## E3 ubiquitin-protein ligase UPL2 (UPL2) in Arabidopsis thaliana

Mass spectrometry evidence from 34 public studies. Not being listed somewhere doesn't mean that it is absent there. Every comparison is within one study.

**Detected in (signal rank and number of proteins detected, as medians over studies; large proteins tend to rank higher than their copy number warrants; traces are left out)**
* leaf epidermis	no. 380 of 3700 (1 study)
* leaf epidermis (Arabidopsis thaliana with Fusarium graminearum)	no. 380 of 3600 (1 study)
* seed	no. 1200 of 7800 (1 study)
* whole plant	no. 1200 of 4900 (3 studies, 940 to 2800)
* cultured cells	no. 1200 of 5100 (2 studies, 830 to 1600)
* root	no. 1600 of 6600 (5 studies, 1100 to 2800)
* mature pollen	no. 1200 of 3700 (1 study)
* dry seed	no. 1200 of 2800 (1 study)
* seedling	no. 2000 of 5000 (10 studies, middle half 970 to 2800)
* leaf	no. 1800 of 3800 (2 studies, 1600 to 1900)
* shoot	no. 2300 of 4800 (4 studies, 1600 to 3500)
* rosette	no. 2600 of 4600 (2 studies, 2400 to 2900)
* cell suspension culture	no. 3100 of 4800 (1 study)

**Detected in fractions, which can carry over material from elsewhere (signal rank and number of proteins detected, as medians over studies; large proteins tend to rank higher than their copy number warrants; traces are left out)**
* inflorescence, nuclei-enriched extract	no. 790 of 3200 (1 study)
* seed, monosomes	no. 1600 of 6300 (1 study)

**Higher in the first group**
* seeds of Arabidopsis thaliana accession Col-0 | imbibed (48 h) vs freshly harvested seeds, polysomal fraction | 3.1× (n=3)
* seeds of Arabidopsis thaliana accession Cvi-0 | imbibed (48 h) vs after-ripened seeds, monosomal fraction | 2.5× (n=3)

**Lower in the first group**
* seeds of Arabidopsis thaliana accession Cvi-0 vs seeds of Arabidopsis thaliana accession Col-0 | Cvi-0 vs Col-0, imbibed seeds, monosomal fraction | 6.8× (n=3)
* seeds of Arabidopsis thaliana accession Cvi-0 vs seeds of Arabidopsis thaliana accession Col-0 | Cvi-0 vs Col-0, imbibed seeds, polysomal fraction | 2.8× (n=3)

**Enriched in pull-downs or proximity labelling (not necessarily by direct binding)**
* anti-HA immunoprecipitates from Arabidopsis thaliana seedlings | 3HA-FBW2 pull-down vs Col-0 control | quantified only in FBW2 bait (n=4)
* anti-HA immunoprecipitates from Arabidopsis thaliana seedlings | 3HA-FBW2 pull-down in ago1-27 mutant vs Col-0 control | quantified only in FBW2 in ago1-27 (n=4)
* streptavidin pull-downs from biotin-treated rhm1-1 mutant seedlings expressing TurboID-YFP-LTI6b vs streptavidin pull-downs from biotin-treated rhm1-1 mutant seedlings without TurboID construct | TurboID-YFP-LTI6b pull-down vs untagged rhm1-1 background | 3.9× (n=3)

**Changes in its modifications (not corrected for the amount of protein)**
* K1345 ubiquitination (K-ε-GG) (Q8H0T4): 10-day-old Arabidopsis thaliana seedlings | dexamethasone (10 µM, 6 h, VND7 induction) vs mock, in VND7-VP16-GR line | 3.1× higher (n=4)
* K2008 ubiquitination (K-ε-GG) (Q8H0T4): 10-day-old Arabidopsis thaliana seedlings | dexamethasone (10 µM, 6 h, VND7 induction) vs mock, in VND7-VP16-GR line | 1.9× higher (n=4)
* K2016 ubiquitination (K-ε-GG) (Q8H0T4): 10-day-old Arabidopsis thaliana seedlings | dexamethasone (10 µM, 6 h, VND7 induction) vs mock, in VND7-VP16-GR line | 4.2× higher (n=4)
* K2763 ubiquitination (K-ε-GG) (Q8H0T4): 10-day-old Arabidopsis thaliana seedlings | dexamethasone (10 µM, 6 h, VND7 induction) vs mock, in VND7-VP16-GR line | 1.9× higher (n=4)
* K3322 ubiquitination (K-ε-GG) (Q8H0T4): 10-day-old Arabidopsis thaliana seedlings | dexamethasone (10 µM, 6 h, VND7 induction) vs mock, in VND7-VP16-GR line | 1.7× higher (n=4)
* K3465 ubiquitination (K-ε-GG) (Q8H0T4): 10-day-old Arabidopsis thaliana seedlings | dexamethasone (10 µM, 6 h, VND7 induction) vs mock, in VND7-VP16-GR line | 2× higher (n=4)